Protein abundance in 11-day-old Arabidopsis thaliana Col-0 seedlings [1-220 of 3090]

Whole wild-type Arabidopsis thaliana seedlings of the Col-0 accession were grown for 11 days under long-day conditions and their proteins were measured by label-free mass spectrometry. The samples served as the reference line in a study of mutants in chloroplast protein quality control and chloroplast-to-nucleus signalling.

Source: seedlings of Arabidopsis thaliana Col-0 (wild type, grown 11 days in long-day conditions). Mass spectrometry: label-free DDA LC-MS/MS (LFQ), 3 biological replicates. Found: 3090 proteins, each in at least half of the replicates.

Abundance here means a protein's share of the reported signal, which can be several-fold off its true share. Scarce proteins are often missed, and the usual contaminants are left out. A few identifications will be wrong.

1. rbcL Ribulose bisphosphate carboxylase large chain: 21%
2. RBCS-1A Ribulose bisphosphate carboxylase small subunit 1A, chloroplastic: 3.3%
3. atpB ATP synthase subunit beta, chloroplastic: 2.4%
4. RBCS-2B/RBCS-3B Ribulose bisphosphate carboxylase small subunit 2B, chloroplastic: 1.9%
5. atpA ATP synthase subunit alpha, chloroplastic: 1.6%
6. LHCB5 Chlorophyll a-b binding protein CP26, chloroplastic: 1.4%
7. TKL-1 Transketolase-1, chloroplastic: 1.3%
8. psbC Photosystem II CP43 reaction center protein: 1.1%
9. psbB Photosystem II CP47 reaction center protein: 1.1%
10. AT1G07930 GTP binding Elongation factor Tu family protein: 1%
11. GAPB Glyceraldehyde-3-phosphate dehydrogenase GAPB, chloroplastic: 0.98%
12. GLN2 Glutamine synthetase, chloroplastic/mitochondrial: 0.98%
13. psaD1/PSAD2 Photosystem I reaction center subunit II-1, chloroplastic: 0.96%
14. psaA Photosystem I P700 chlorophyll a apoprotein A1: 0.91%
15. AT1G15820.1 light harvesting complex photosystem II subunit 6: 0.87%
16. PGK1 Phosphoglycerate kinase 1, chloroplastic: 0.73%
17. PSBQ1 Oxygen-evolving enhancer protein 3-1, chloroplastic: 0.72%
18. psbD Photosystem II D2 protein: 0.67%
19. FBA2 Fructose-bisphosphate aldolase 2, chloroplastic: 0.67%
20. psbA Photosystem II protein D1: 0.65%
21. BCA2 Beta carbonic anhydrase 2, chloroplastic: 0.61%
22. GLU1 Ferredoxin-dependent glutamate synthase 1, chloroplastic/mitochondrial: 0.61%
23. ATPC1 ATP synthase gamma chain 1, chloroplastic: 0.58%
24. psaB Photosystem I P700 chlorophyll a apoprotein A2: 0.58%
25. PSAF Photosystem I reaction center subunit III, chloroplastic: 0.57%
26. PSBO1 Oxygen-evolving enhancer protein 1-1, chloroplastic: 0.54%
27. TUFA Elongation factor Tu, chloroplastic: 0.54%
28. PSBP1 Oxygen-evolving enhancer protein 2-1, chloroplastic: 0.53%
29. CPN60A1 Chaperonin 60 subunit alpha 1, chloroplastic: 0.5%
30. SHM1 Serine hydroxymethyltransferase 1, mitochondrial: 0.49%
31. At3g55800 Sedoheptulose-1,7-bisphosphatase, chloroplastic: 0.47%
32. PSBS Photosystem II 22 kDa protein, chloroplastic: 0.45%
33. PSAN Photosystem I reaction center subunit N, chloroplastic: 0.45%
34. HPR Glycerate dehydrogenase HPR, peroxisomal: 0.45%
35. At1g32060 Phosphoribulokinase, chloroplastic: 0.45%
36. LHCA3 Photosystem I chlorophyll a/b-binding protein 3-1, chloroplastic: 0.44%
37. TGG1 Myrosinase 1: 0.41%
38. RBCS-1B Ribulose bisphosphate carboxylase small subunit 1B, chloroplastic: 0.41%
39. CSP41B Chloroplast stem-loop binding protein of 41 kDa b, chloroplastic: 0.41%
40. AGT1 Serine--glyoxylate aminotransferase: 0.4%
41. GDCST Aminomethyltransferase, mitochondrial: 0.39%
42. ATPD ATP synthase subunit delta, chloroplastic: 0.37%
43. GAPA1 Glyceraldehyde-3-phosphate dehydrogenase GAPA1, chloroplastic: 0.37%
44. LHCB4.2 Chlorophyll a-b binding protein CP29.2, chloroplastic: 0.36%
45. LHCB4.1 Chlorophyll a-b binding protein CP29.1, chloroplastic: 0.36%
46. petA Cytochrome f: 0.36%
47. RPL12C/RPL12A Large ribosomal subunit protein bL12cx: 0.35%
48. atpF ATP synthase subunit b, chloroplastic: 0.33%
49. LOS1 Elongation factor 2: 0.32%
50. LHCB3 Chlorophyll a-b binding protein 3, chloroplastic: 0.31%
51. GGAT1 Glutamate--glyoxylate aminotransferase 1: 0.3%
52. MS1 5-methyltetrahydropteroyltriglutamate--homocysteine methyltransferase 1: 0.3%
53. CYP20-3 Peptidyl-prolyl cis-trans isomerase CYP20-3, chloroplastic: 0.3%
54. PSBQ2 Oxygen-evolving enhancer protein 3-2, chloroplastic: 0.3%
55. CAT2 Catalase-2: 0.29%
56. LHCA1 Chlorophyll a-b binding protein 6, chloroplastic: 0.28%
57. PMDH2 Malate dehydrogenase 2, peroxisomal: 0.27%
58. FBA1 Fructose-bisphosphate aldolase 1, chloroplastic: 0.27%
59. GLO1 Glycolate oxidase 1: 0.26%
60. petC Cytochrome b6-f complex iron-sulfur subunit, chloroplastic: 0.26%
61. PSAL Photosystem I reaction center subunit XI, chloroplastic: 0.26%
62. LHCA4 Chlorophyll a-b binding protein 4, chloroplastic: 0.26%
63. GLDP1 Glycine dehydrogenase (decarboxylating) 1, mitochondrial: 0.25%
64. LFNR1 Ferredoxin--NADP reductase, leaf isozyme 1, chloroplastic: 0.24%
65. APX1 L-ascorbate peroxidase 1, cytosolic: 0.24%
66. At4g32260 ATPase, F0 complex, subunit B/B, bacterial/chloroplast: 0.24%
67. CPN20 20 kDa chaperonin, chloroplastic: 0.23%
68. psaC Photosystem I iron-sulfur center: 0.23%
69. BAS1 2-Cys peroxiredoxin BAS1, chloroplastic: 0.22%
70. VHA-A V-type proton ATPase catalytic subunit A: 0.22%
71. LFNR2 Ferredoxin--NADP reductase, leaf isozyme 2, chloroplastic: 0.22%
72. LOX2 Lipoxygenase 2, chloroplastic: 0.22%
73. PETs Polyprotein of EF-Ts, chloroplastic: 0.21%
74. PSAG Photosystem I reaction center subunit V, chloroplastic: 0.2%
75. ENO2 Bifunctional enolase 2/transcriptional activator: 0.2%
76. PSBO2 Oxygen-evolving enhancer protein 1-2, chloroplastic: 0.19%
77. CSP41A Chloroplast stem-loop binding protein of 41 kDa a, chloroplastic: 0.19%
78. psbE Cytochrome b559 subunit alpha: 0.18%
79. At1g07660 Histone H4: 0.18%
80. AAC1 ADP,ATP carrier protein 1, mitochondrial: 0.18%
81. ARP1 Large ribosomal subunit protein uL3z: 0.18%
82. CPEFG Elongation factor G, chloroplastic: 0.17%
83. PRXIIE Peroxiredoxin-2E, chloroplastic: 0.17%
84. AT2G10940 Bifunctional inhibitor/lipid-transfer protein/seed storage 2S albumin superfamily protein: 0.17%
85. CAS Calcium sensing receptor, chloroplastic: 0.16%
86. LTP1 Non-specific lipid-transfer protein 1: 0.16%
87. CICDH Cytosolic isocitrate dehydrogenase [NADP]: 0.16%
88. CLPC1 Chaperone protein ClpC1, chloroplastic: 0.16%
89. At5g08690/At5g08670/At5g08680 ATP synthase subunit beta-2, mitochondrial: 0.16%
90. AVP1 Pyrophosphate-energized vacuolar membrane proton pump 1: 0.15%
91. PRXQ Peroxiredoxin Q, chloroplastic: 0.15%
92. At2g37660 Uncharacterized protein At2g37660, chloroplastic: 0.15%
93. HEMC Porphobilinogen deaminase, chloroplastic: 0.15%
94. CP31A 31 kDa ribonucleoprotein, chloroplastic: 0.15%
95. CFBP1 Fructose-1,6-bisphosphatase 1, chloroplastic: 0.15%
96. At3g58610 Ketol-acid reductoisomerase, chloroplastic: 0.15%
97. CTIMC Triosephosphate isomerase, cytosolic: 0.15%
98. LHCA2 Photosystem I chlorophyll a/b-binding protein 2, chloroplastic: 0.14%
99. FBA8 Fructose-bisphosphate aldolase 8, cytosolic: 0.14%
100. GLO2 Glycolate oxidase 2: 0.14%
101. GSTF9 Glutathione S-transferase F9: 0.14%
102. RPS1 Small ribosomal subunit protein bS1c: 0.14%
103. RPS8A Small ribosomal subunit protein eS8z: 0.13%
104. PTAC16 Protein PLASTID TRANSCRIPTIONALLY ACTIVE 16, chloroplastic: 0.13%
105. TPT Triose phosphate/phosphate translocator TPT, chloroplastic: 0.13%
106. BGLU23 Beta-glucosidase 23: 0.13%
107. At1g13930 Nodulin-related protein 2: 0.13%
108. AT5G36790.3 Haloacid dehalogenase-like hydrolase (HAD) superfamily protein: 0.13%
109. DRT112 Plastocyanin major isoform, chloroplastic: 0.13%
110. PATL1 Patellin-1: 0.12%
111. RPL5 Large ribosomal subunit protein uL5c: 0.12%
112. FBA5 Fructose-bisphosphate aldolase 5, cytosolic: 0.12%
113. CAT3 Catalase-3: 0.12%
114. HCF136 Photosystem II stability/assembly factor HCF136, chloroplastic: 0.12%
115. TL29 Thylakoid lumenal 29 kDa protein, chloroplastic: 0.12%
116. ACR11 ACT domain-containing protein ACR11: 0.12%
117. atpE ATP synthase epsilon chain, chloroplastic: 0.12%
118. HSP90-5 Heat shock protein 90-5, chloroplastic: 0.12%
119. petB Cytochrome b6: 0.11%
120. RPSaA Small ribosomal subunit protein uS2z: 0.11%
121. RPL6 Large ribosomal subunit protein uL6c: 0.11%
122. CP29B RNA-binding protein CP29B, chloroplastic: 0.11%
123. GAPA2 Glyceraldehyde-3-phosphate dehydrogenase GAPA2, chloroplastic: 0.11%
124. TGG2 Myrosinase 2: 0.11%
125. CHLP Geranylgeranyl diphosphate reductase, chloroplastic: 0.11%
126. SAHH1 Adenosylhomocysteinase 1: 0.11%
127. CURT1A Protein CURVATURE THYLAKOID 1A, chloroplastic: 0.11%
128. RPL1 Large ribosomal subunit protein uL1c: 0.11%
129. At4g23670 Polyketide cyclase/dehydrase and lipid transport superfamily protein: 0.1%
130. FTSH2 ATP-dependent zinc metalloprotease FTSH 2, chloroplastic: 0.1%
131. MDH1 Malate dehydrogenase 1, cytoplasmic: 0.1%
132. RPI3 Probable ribose-5-phosphate isomerase 3, chloroplastic: 0.1%
133. TIM Triosephosphate isomerase, chloroplastic: 0.1%
134. PSAE1 Photosystem I reaction center subunit IV A, chloroplastic: 0.1%
135. PSRP2 Small ribosomal subunit protein cS22: 0.1%
136. MS2 5-methyltetrahydropteroyltriglutamate--homocysteine methyltransferase 2: 0.1%
137. RPL15 Large ribosomal subunit protein uL15c: 0.1%
138. GSTU19 Glutathione S-transferase U19: 0.1%
139. rps3 Small ribosomal subunit protein uS3c: 0.1%
140. GSTF8 Glutathione S-transferase F8, chloroplastic: 0.099%
141. At5g58330 Malate dehydrogenase [NADP], chloroplastic: 0.099%
142. PGK3 Phosphoglycerate kinase 3, cytosolic: 0.098%
143. ASP5 Aspartate aminotransferase, chloroplastic: 0.098%
144. RPL11 Large ribosomal subunit protein uL11c: 0.096%
145. RPL23AB/RPL23AA Large ribosomal subunit protein uL23y: 0.096%
146. GSTU20 Glutathione S-transferase U20: 0.095%
147. RPL3A Large ribosomal subunit protein uL3c: 0.095%
148. PPC2 Phosphoenolpyruvate carboxylase 2: 0.094%
149. NIR1 Ferredoxin--nitrite reductase, chloroplastic: 0.092%
150. THF1 Protein THYLAKOID FORMATION 1, chloroplastic: 0.09%
151. PAP6 Plastid-lipid-associated protein 6, chloroplastic: 0.09%
152. RPL10A/RPL10C/RPL10B Large ribosomal subunit protein uL16z: 0.089%
153. HSP70-6 Heat shock 70 kDa protein 6, chloroplastic: 0.089%
154. PREP1 Presequence protease 1, chloroplastic/mitochondrial: 0.089%
155. THI1 Thiamine thiazole synthase, chloroplastic: 0.088%
156. TIC110 Protein TIC110, chloroplastic: 0.088%
157. RPL9B Large ribosomal subunit protein uL6z/uL6y: 0.088%
158. BCA4 Beta carbonic anhydrase 4: 0.087%
159. At1g54780 UPF0603 protein At1g54780, chloroplastic: 0.087%
160. GLYK D-glycerate 3-kinase, chloroplastic: 0.086%
161. At5g06290 2-Cys peroxiredoxin BAS1-like, chloroplastic: 0.086%
162. PSAK Photosystem I reaction center subunit psaK, chloroplastic: 0.086%
163. FSD1 Superoxide dismutase [Fe] 1, chloroplastic: 0.085%
164. At1g03680 Thioredoxin M1, chloroplastic: 0.085%
165. RPL11B/RPL11A Large ribosomal subunit protein uL5y/uL5x/uL5w: 0.084%
166. At5g28840 GDP-mannose 3,5-epimerase: 0.084%
167. NDK1 Nucleoside diphosphate kinase 1: 0.084%
168. FDH1 Formate dehydrogenase, chloroplastic/mitochondrial: 0.083%
169. RPL9 Large ribosomal subunit protein bL9c: 0.081%
170. PCAP1 Plasma membrane-associated cation-binding protein 1: 0.081%
171. VHA-E1 V-type proton ATPase subunit E1: 0.08%
172. RPS18A Small ribosomal subunit protein uS13z/uS13y/uS13x: 0.08%
173. CPX1 Coproporphyrinogen-III oxidase 1, chloroplastic: 0.079%
174. rps7-A Small ribosomal subunit protein uS7cz/uS7cy: 0.079%
175. PPA6 Soluble inorganic pyrophosphatase 6, chloroplastic: 0.079%
176. PGMP Phosphoglucomutase, chloroplastic: 0.078%
177. TIG Trigger factor-like protein TIG, Chloroplastic: 0.078%
178. ENODL2 Early nodulin-like protein 2: 0.078%
179. At3g47070 LOCATED IN: thylakoid, chloroplast thylakoid membrane, chloroplast, chloroplast envelope: 0.077%
180. CPN60B1 Chaperonin 60 subunit beta 1, chloroplastic: 0.077%
181. RPL23A Large ribosomal subunit protein uL14x/uL14z/uL14y: 0.076%
182. RPL15A/RPL15B Large ribosomal subunit protein eL15z: 0.076%
183. MPA1 Puromycin-sensitive aminopeptidase: 0.075%
184. STR4 Rhodanese-like domain-containing protein 4, chloroplastic: 0.075%
185. At4g02530 Thylakoid lumenal 16.5 kDa protein, chloroplastic: 0.074%
186. ADG2 Glucose-1-phosphate adenylyltransferase large subunit 1, chloroplastic: 0.071%
187. GRF1 14-3-3-like protein GF14 chi: 0.071%
188. PSB27-1 Photosystem II repair protein PSB27-H1, chloroplastic: 0.07%
189. rps5 Small ribosomal subunit protein uS5c: 0.07%
190. SHM4 Serine hydroxymethyltransferase 4: 0.07%
191. MDAR1 Monodehydroascorbate reductase 1, peroxisomal: 0.069%
192. At1g29880 Glycine--tRNA ligase, mitochondrial 1: 0.069%
193. RPS9B Small ribosomal subunit protein uS4z: 0.069%
194. TCTP1 Translationally-controlled tumor protein 1: 0.069%
195. RPE Ribulose-5-phosphate-3-epimerase, chloroplastic: 0.068%
196. CURT1B Protein CURVATURE THYLAKOID 1B, chloroplastic: 0.068%
197. HSP70-7 Heat shock 70 kDa protein 7, chloroplastic: 0.068%
198. MDAR5 Monodehydroascorbate reductase, chloroplastic/mitochondrial: 0.068%
199. AOR NADPH-dependent alkenal/one oxidoreductase, chloroplastic: 0.066%
200. TRX3 Thioredoxin H3: 0.066%
201. AAE3 Oxalate--CoA ligase: 0.066%
202. ESM1 GDSL esterase/lipase ESM1: 0.066%
203. RPS13 Small ribosomal subunit protein uS13c: 0.065%
204. rps8 Small ribosomal subunit protein uS8c: 0.065%
205. RACK1A Small ribosomal subunit protein RACK1z: 0.064%
206. ISPG 4-hydroxy-3-methylbut-2-en-1-yl diphosphate synthase (ferredoxin), chloroplastic: 0.064%
207. RAN1/RAN3/RAN2 GTP-binding nuclear protein Ran-1: 0.064%
208. ALDH11A3 NADP-dependent glyceraldehyde-3-phosphate dehydrogenase: 0.063%
209. CBBY CBBY-like protein: 0.062%
210. HCF244 Protein HIGH CHLOROPHYLL FLUORESCENCE PHENOTYPE 244, chloroplastic: 0.062%
211. XYL1 Alpha-xylosidase 1: 0.062%
212. GLP1 Germin-like protein subfamily 3 member 1: 0.062%
213. MPT3 Mitochondrial phosphate carrier protein 3, mitochondrial: 0.062%
214. NDPK2 Nucleoside diphosphate kinase II, chloroplastic: 0.062%
215. AT2G34430.1 light-harvesting chlorophyll-protein complex II subunit B1: 0.061%
216. DHAR3 Glutathione S-transferase DHAR3, chloroplastic: 0.061%
217. GPX1 Phospholipid hydroperoxide glutathione peroxidase 1, chloroplastic: 0.06%
218. At3g15360 Thioredoxin M4, chloroplastic: 0.06%
219. ARF1 ADP-ribosylation factor 1: 0.059%
220. rps4 Small ribosomal subunit protein uS4c: 0.059%

Green tissue dominates: the Rubisco large and small subunits head the list, followed by chloroplast ATP synthase, photosystem I and II core proteins and Calvin cycle enzymes. Photorespiratory enzymes such as serine hydroxymethyltransferase, hydroxypyruvate reductase and glycine cleavage T-protein also rank high, consistent with leaves in light. Myrosinase TGG1, which belongs to the glucosinolate defence system of crucifers, is also among the abundant proteins.